Alanine aminotransferase 1, mitochondrial (ALAAT1) in Arabidopsis thaliana

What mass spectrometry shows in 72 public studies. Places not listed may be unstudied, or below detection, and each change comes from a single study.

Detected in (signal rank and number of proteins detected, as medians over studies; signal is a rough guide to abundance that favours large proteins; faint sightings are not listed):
* root: no. 190 of 4800 (7 studies, 92 to 660)
* leaf epidermis (Arabidopsis thaliana with Fusarium graminearum): no. 180 of 3600 (1 study)
* leaf epidermis: no. 190 of 3700 (1 study)
* cell suspension culture: no. 250 of 4800 (1 study)
* shoot: no. 270 of 4100 (6 studies, 89 to 800)
* whole plant: no. 300 of 4600 (5 studies, 210 to 1400)
* cultured cells: no. 260 of 3500 (3 studies, 120 to 450)
* leaf trichomes: no. 140 of 940 (1 study)
* dry seed: no. 320 of 2800 (1 study)
* rosette: no. 400 of 2500 (5 studies, 200 to 680)
* seedling: no. 500 of 3800 (19 studies, middle half 380 to 560)
* seedling (Arabidopsis thaliana with Actinacidiphila cocklensis): no. 400 of 2400 (1 study)
* leaf: no. 430 of 2300 (16 studies, middle half 350 to 470)
* seedling (Arabidopsis thaliana with Actinacidiphila bryophytorum): no. 510 of 2400 (1 study)
* seed: no. 480 of 1400 (3 studies, 440 to 530)
* embryo: no. 780 of 1900 (1 study)

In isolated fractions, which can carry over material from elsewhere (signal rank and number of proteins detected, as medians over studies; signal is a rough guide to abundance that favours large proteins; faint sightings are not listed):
* hypocotyl, cytosol: no. 130 of 2900 (1 study)
* leaf, ammonium sulfate fraction: no. 110 of 1300 (1 study)
* cell suspension culture, soluble fraction: no. 310 of 6000 (1 study)
* leaf apoplast, apoplastic fluid (Arabidopsis thaliana with Albugo laibachii): no. 310 of 2000 (1 study)
* cotyledon, soluble fraction: no. 310 of 1800 (1 study)
* leaf, soluble fraction: no. 330 of 2000 (2 studies, 150 to 510)
* leaf, apoplastic fluid: no. 280 of 1300 (1 study)
* leaf, membranes: no. 410 of 2600 (1 study)
* leaf apoplast, apoplastic fluid (Arabidopsis thaliana with Albugo candida): no. 410 of 2000 (1 study)
* leaf apoplast, apoplastic fluid: no. 410 of 1800 (1 study)
* seed, monosomes: no. 1100 of 6300 (1 study)
* seed, polysomes: no. 1200 of 5300 (1 study)

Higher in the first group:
* combined high light and chilling stress (72 h) vs control conditions, in Col-0 [rosette leaves of Arabidopsis thaliana Col-0 plants]: 1.5-fold (n=3)
* iron deficiency vs control [rosette leaves of hydroponically grown Arabidopsis thaliana Col-0 plants]: 1.8-fold (n=4)
* simultaneous copper and iron deficiency vs control [rosette leaves of hydroponically grown Arabidopsis thaliana Col-0 plants]: 2-fold (n=4)
* amiNAA10 knockdown vs wild type [leaves of Arabidopsis thaliana]: 1.7-fold (n=3)
* proUBQ10::sfGFP-MfnG (OMY-producing) vs wild type [roots of 14-day-old Arabidopsis thaliana seedlings grown on MS Gelzan plates]: 1.6-fold (n=3)
* cold acclimation vs non-acclimated [apoplastic cell wall-associated proteins extracted with CaCl2 from rosettes of Arabidopsis thaliana accession Col-0]: 1.6-fold (n=4)
* cold acclimation vs non-acclimated [apoplastic cell wall-associated proteins extracted with CaCl2 from rosettes of Arabidopsis thaliana accession N14]: 1.8-fold (n=4)
* Cvi-0 vs Col-0, imbibed seeds, monosomal fraction [seeds of Arabidopsis thaliana accession Cvi-0 vs seeds of Arabidopsis thaliana accession Col-0]: 2.4-fold (n=3)
* Cvi-0 vs Col-0, imbibed seeds, polysomal fraction [seeds of Arabidopsis thaliana accession Cvi-0 vs seeds of Arabidopsis thaliana accession Col-0]: 2.4-fold (n=3)
* 150 mM NaCl for 2 days vs untreated, in Col-0 [seedlings of Arabidopsis thaliana Col-0]: 2.2-fold (n=3)
* var1-1 mutant vs wild type, under cold stress at 12 °C [whole Arabidopsis thaliana plants]: 2.7-fold (n=3)
* proUBQ10::sfGFP-MfnG (OMY-producing) vs wild type [shoots of 14-day-old Arabidopsis thaliana seedlings grown on MS Gelzan plates]: 1.7-fold (n=3)
* carbon starvation vs control with carbon, in atg5 knockout [Arabidopsis thaliana plants]: 1.5-fold (n=4)
* carbon starvation vs control with carbon, in atg7 knockout [Arabidopsis thaliana plants]: 1.5-fold (n=4)
* carbon starvation vs control with carbon, in atg8 nine-gene mutant [Arabidopsis thaliana plants]: 1.7-fold (n=4)

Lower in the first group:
* 48 h vs 26 h after imbibition [seeds of Arabidopsis thaliana Col-0]: 1.7-fold (n=3)

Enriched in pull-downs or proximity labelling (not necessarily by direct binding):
* MTF BirA mitochondrial pull-down vs wild-type control pull-down [streptavidin pull-downs of mitochondria from Arabidopsis thaliana root cell cultures]: 2.6-fold (n=3)
* mRACE pull-down of MTF-labelled mitochondria vs wild-type negative control, root cultures [mRACE affinity purifications from Arabidopsis thaliana root cultures]: 2.7-fold (n=3)
* Turbo-FMT pull-down vs Turbo-YFP pull-down [streptavidin pull-downs of biotinylated proteins from Arabidopsis thaliana seedlings]: 6.9-fold (n=3)